== 7-dehydrocholesterol reductase (Dhcr7) in Rattus norvegicus ==

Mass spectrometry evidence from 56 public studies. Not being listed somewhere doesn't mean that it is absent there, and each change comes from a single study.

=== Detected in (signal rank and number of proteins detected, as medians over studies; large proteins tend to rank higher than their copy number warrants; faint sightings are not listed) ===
* INS-1E cells: #550 of 10000 (1 study)
* prostate: #660 of 3900 (1 study)
* oligodendrocyte precursor cells: #670 of 3400 (1 study)
* liver: #700 of 3300 (13 studies, middle half 580 to 1100)
* Sertoli cells: #860 of 4400 (1 study)
* liver microtissues: #420 of 880 (1 study)
* cortical neurons: #870 of 3300 (2 studies, 170 to 1600)
* primary hepatocytes: #740 of 2200 (1 study)
* spinal cord: #1100 of 4900 (3 studies, 920 to 2600)
* INS-1 832/13 cells: #1000 of 3200 (1 study)
* PC12 cells: #1100 of 3600 (1 study)
* trigeminal ganglion: #1500 of 4800 (1 study)
* astrocytes: #1400 of 3700 (1 study)
* submandibular gland: #1600 of 4700 (1 study)
* testis: #1400 of 3000 (4 studies, 1000 to 2500)
* bone marrow mesenchymal stromal cells: #2100 of 7300 (1 study)
* kidney tubules: #2000 of 5900 (1 study)
* biotube graft: #1100 of 1600 (1 study)
* cultured neuronal cells: #2200 of 6300 (1 study)
* NR8383 cells: #2400 of 6000 (1 study)
* brain: #1800 of 3200 (3 studies, 1600 to 4600)
* R28 cells: #2000 of 4200 (1 study)
* INS-1 cells: #2200 of 5000 (1 study)
* glomerulus: #2500 of 6200 (1 study)
* atrial cardiomyocytes: #2200 of 4400 (1 study)
* hippocampus: #2900 of 6800 (4 studies, 2000 to 3600)
* kidney: #2600 of 5100 (5 studies, 1400 to 3000)
* RCS cells: #2100 of 3400 (1 study)
* cardiomyocytes: #2100 of 3000 (1 study)
* lateral septum: #2300 of 3800 (1 study)
* spermatocytes: #2700 of 4300 (1 study)
* medial amygdala: #2800 of 4500 (1 study)
* cerebellar white matter: #3000 of 4900 (1 study)
* spermatids: #2900 of 4200 (1 study)
* heart primordium: #4500 of 7200 (1 study)

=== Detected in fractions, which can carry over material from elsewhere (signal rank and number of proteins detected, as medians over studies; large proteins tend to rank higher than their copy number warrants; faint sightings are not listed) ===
* INS-1E cells, membranes: #210 of 9300 (1 study)
* liver, microsomes: #300 of 5400 (1 study)
* INS-1E cells, nucleus: #1200 of 9300 (1 study)
* cultured neurons, membranes: #630 of 2300 (1 study)
* L6 myoblasts, membranes: #1100 of 6200 (1 study)

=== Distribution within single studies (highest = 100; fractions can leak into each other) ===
* liver 100, testis 21, kidney 15, brain 13, down to spleen 5
* fractions of INS-1E cells: membranes 100, whole 35, nucleus 19, cytoplasm 1

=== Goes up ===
* bile acid diet (1% w/w, 10 days) vs control diet [colonic epithelial cells isolated from male Wistar Munich rats]: 1.4-fold (n=5)
* cryoapplication spinal cord injury site vs intact (15 h) [spinal cord of adult Sprague-Dawley rats]: 1.9-fold (n=2)

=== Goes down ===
* 7-day myotubes vs undifferentiated myoblasts [membrane-enriched fraction of rat L6 myoblast cell line differentiated into myotubes]: 1.7-fold (n=3)
* ZSF1 obese HFpEF vs WKY control [liver of rats]: 1.6-fold (n=5)
* 3D spheroid culture vs 2D monolayer culture [primary cells from DMBA-induced mammary tumours of female Wistar rats, expanded in culture]: 1.8-fold (n=5)

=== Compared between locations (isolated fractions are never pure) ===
* cytoplasm vs total lysate [Rattus norvegicus INS-1E cells]: 43-fold lower (n=3)
* membrane fraction vs total lysate [Rattus norvegicus INS-1E cells]: 2.3-fold higher (n=3)
* nucleus vs total lysate [Rattus norvegicus INS-1E cells]: 1.9-fold lower (n=3)
* kidney vs lung [Rattus norvegicus]: 3-fold higher (n=8, technical repeats)
* liver vs brain [Rattus norvegicus]: 7.2-fold higher (n=8, technical repeats)
* lung vs kidney [Rattus norvegicus]: 2.8-fold lower (n=4)
* leg muscle vs kidney [Rattus norvegicus]: 1.9-fold lower (n=4)
* testis vs liver, both fresh frozen [Rattus norvegicus]: 3.9-fold lower (n=4)
* testis vs liver [Rattus norvegicus]: 2.4-fold lower (n=3)